## Free amino acids in skeletal muscle of CT26 tumor-bearing mice treated with 5-fluorouracil

Tumour-bearing BALB/c mice with CT26 colon grafts received 5-fluorouracil, a thymidylate synthase-inhibiting chemotherapeutic, at 50 mg/kg intraperitoneally in two cycles and were compared with untreated tumour-bearing mice at day 11, when cachexia was marked. Free amino acids in skeletal muscle were measured after phenylisothiocyanate derivatization.

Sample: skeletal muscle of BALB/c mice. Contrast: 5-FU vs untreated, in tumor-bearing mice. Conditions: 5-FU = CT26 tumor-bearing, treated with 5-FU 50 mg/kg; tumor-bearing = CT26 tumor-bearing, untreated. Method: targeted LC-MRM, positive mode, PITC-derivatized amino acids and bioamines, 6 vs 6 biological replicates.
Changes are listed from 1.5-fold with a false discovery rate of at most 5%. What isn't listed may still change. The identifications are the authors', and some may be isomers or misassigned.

Of 20 compounds tested, 10 were higher and 1 lower in “5-FU” than in “tumor-bearing”.

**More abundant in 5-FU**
Methionine sulfoxide: 2.9-fold, q=2e-06; Leucine: 2.5-fold, q=8e-07; Phenylalanine: 2.4-fold, q=2e-06; Isoleucine: 2.3-fold, q=2e-06; Methionine: 2.2-fold, q=5e-06; Valine: 2.2-fold, q=2e-05; Proline: 1.8-fold, q=0.002; Tyrosine: 1.7-fold, q=0.0002; Threonine: 1.7-fold, q=2e-05; Histidine: 1.5-fold, q=0.0002.

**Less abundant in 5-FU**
4-Hydroxyproline: 6.2-fold, q=5e-07.

Leucine, isoleucine, valine, phenylalanine, tyrosine and methionine rise together, a pattern expected when muscle protein is broken down faster than amino acids are used. Methionine sulfoxide, an oxidation product of methionine, shows the largest increase, while free 4-hydroxyproline, derived from collagen, falls sharply.